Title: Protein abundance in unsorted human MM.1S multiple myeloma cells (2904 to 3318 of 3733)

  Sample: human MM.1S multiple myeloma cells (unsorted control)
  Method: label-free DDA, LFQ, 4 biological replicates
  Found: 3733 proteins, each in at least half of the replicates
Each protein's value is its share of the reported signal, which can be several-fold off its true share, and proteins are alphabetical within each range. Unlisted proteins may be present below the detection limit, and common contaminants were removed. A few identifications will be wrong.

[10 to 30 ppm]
  AAAS
  AACS
  AARS2
  ABR
  ABRAXAS2
  ACACA
  ACAD8
  ACADSB
  ACOT9
  ACP2
  ACY1
  AFG2A
  AGPAT3
  AIDA
  AKAP9
  ALDH3A2
  ANKHD1
  ANKZF1
  AQR
  ARAF
  ARHGAP25
  ARHGAP27
  ARHGEF6
  ARIH2
  ARMC6
  ASMTL
  ASPSCR1
  ASS1
  ATG5
  ATPAF1
  ATRX
  AURKB
  AVL9
  BABAM2
  BAIAP2L1
  BCL10
  BCL2
  BCR
  BET1
  BIRC6
  BRD4
  BRD7
  BSPRY
  BTAF1
  BUD13
  BUD23
  C19orf25
  C2CD5
  CAMK2G
  CBL
  CC2D1A
  CCDC25
  CCM2
  CD99
  CD99L2
  CDC23
  CDC27
  CDYL
  CEP97
  CHEK2
  CHMP5
  CHMP6
  CLASP2
  CLCN7
  CNOT11
  CNOT6L
  CORO1B
  CREBBP
  CRNKL1
  CRYZ
  CSTF2T
  CTDSPL2
  CWC27
  CYBA
  CYBC1
  CYFIP1
  CYTIP
  DCAF13
  DCAF8
  DCTN5
  DCUN1D5
  DDA1
  DDAH2
  DDX20
  DENND1B/DENND1C
  DERPC
  DHX16
  DHX29
  DHX38
  DMAC2
  DNAAF10
  DNAAF5
  DOCK4
  DUS3L
  EED
  EIF2D
  EIF4ENIF1
  ELL
  ELMOD2
  ELOVL1
  EMC10
  EMC4
  EMC8
  EP300
  ERGIC2
  ERI1
  EXOC1
  EXOC3
  EXOC4
  FAM111B
  FAM76B
  FANCI
  FASTKD2
  FER
  FGD3
  FGD4
  FGFR1OP2
  FHIT
  FIBP
  FRG1
  FUCA1
  GALK2
  GAS6
  GATAD2A
  GET4
  GIT1
  GLTP
  GNAI1
  GOLGA2
  GPAA1
  GPATCH8
  GPHN
  GPRIN3
  GPX4
  GRK6
  GTF2E2
  GTSE1
  GUSB
  HARS2
  HDAC6
  HDDC2
  HDHD3
  HEATR3
  HEATR5B
  HELLS
  HERPUD1
  HEXIM1
  HIP1R
  HK2
  HLA-DRA
  HSDL1
  HYCC1
  IGSF8
  IKBKG
  INSR
  ISY1
  ITCH
  ITGB1
  ITM2C
  JUP
  KCMF1
  KDM1A
  KDM3B
  KIAA1143
  KRI1
  LACTB
  LARP4
  LARS2
  LCMT1
  LEMD2
  LEMD3
  LMF2
  LNPK
  LRCH3
  LRRC40
  LRRC57
  LSR
  LUC7L
  LYN
  MAD1L1
  MALT1
  MAP4K1
  MAPK13
  MAPKAPK2
  MAPRE2
  MCAT
  MCRIP1
  MDN1
  MED15
  METTL13
  METTL2B
  METTL3
  MIA2/CTAGE1
  MIA3
  MLST8
  MON2
  MPHOSPH6
  MPP1
  MRPS21
  MTHFS
  MTOR
  MVB12A
  MYO5B
  NARS2
  NDUFAF1
  NDUFB4
  NDUFS6
  NECTIN1
  NFATC2
  NIT1
  NME3
  NOL3
  NOM1
  NOP53
  NOTCH2NLR/NOTCH2NLB/NOTCH2NLC/…
  NR3C1
  NSA2
  NUDCD1
  NUDT1
  NUDT4B/NUDT11/NUDT10/…
  NUP188
  OAS2
  ODR4
  ORC2
  OSBPL11
  OSBPL3
  OSBPL8
  OSBPL9
  OXA1L
  PACS1
  PACSIN2
  PAXBP1
  PCF11
  PCLAF
  PCNT
  PDCL3
  PDF
  PDK2
  PDLIM5
  PGGT1B
  PHIP
  PHKB
  PI4KA
  PIK3C3
  PIK3R4
  PIR
  PLOD3
  POGLUT1
  POLB
  POLR1A
  POLR1G
  POLR3E
  POLRMT
  POMP
  POP1
  POU2F1
  PPIL3
  PPIP5K2
  PPOX
  PPP2R5E
  PPP3CB
  PPP4R3A
  PPP6R2
  PPT1
  PRDM1
  PRIM1
  PRIM2
  PRKAA1
  PSME3IP1
  PTPN1
  PTPN23
  PUM3
  PURB
  PUS1
  PYGB
  QRICH1
  RAB11FIP1
  RAB30
  RAB43
  RAB4A
  RABEP1
  RABEPK
  RABGAP1
  RABGAP1L
  RAP2C
  RAPGEF6
  RASSF4
  RBBP5
  RBBP6
  RBM42
  RBM47
  RBM7
  RCOR3
  RDH11
  RER1
  RFC1
  RFX5
  RGS14
  RHOT2
  RIF1
  RIMOC1
  RLIG1
  RMDN1
  RNF114
  RNF214
  RPS6KA1
  RRAGC/RRAGD
  RRM1
  RRP7A
  RSF1
  RSRC1
  RSRC2
  RYBP
  SAAL1
  SAMD9
  SAMD9L
  SBF1
  SCAF11
  SCRIB
  SCRN3
  SEC24B
  SEC62
  SFXN4
  SHOC2
  SLC12A6
  SLC1A3
  SLC25A1
  SLC25A22/SLC25A18
  SLC38A5
  SLC4A2
  SLC7A1
  SMARCA2
  SMARCD1
  SNX18
  SNX27
  SPECC1
  SPEN
  SPRYD4
  STAG1
  STAT3
  STBD1
  STK17B
  STRN4
  STX12
  STX17
  SURF1
  SYF2
  SYNRG
  TAF9B/TAF9
  TBC1D23
  TBK1
  TCF25
  TCIRG1
  TEX264
  TFIP11
  THG1L
  THUMPD3
  TMEM126A
  TMEM214
  TMEM43
  TNFAIP3
  TOMM34
  TONSL
  TP53BP1
  TPRKB
  TRADD
  TRAPPC1
  TRIM47
  TRIP12
  TRRAP
  TRUB1
  TTC27
  TTC4
  TUBGCP3
  TXLNG
  TXNDC9
  UAP1
  UBE2S
  UBL4A
  UBQLN2
  UBR5
  UHRF1
  UIMC1
  UNG
  UQCC2
  URB1
  URB2
  USP36
  USP47
  USP8
  UTP20
  UTP25
  VPS11
  VPS16
  VPS33A
  VPS37A
  VPS51
  WBP2
  WDR44
  WDR6
  WDR70
  WDR74
  WFS1
  WIZ
  XAB2
  XRCC4
  YAF2
  YLPM1
  YTHDC2
  ZBTB7B
  ZCCHC8
  ZMYM3
  ZMYND8
  ZNF598
  ZYX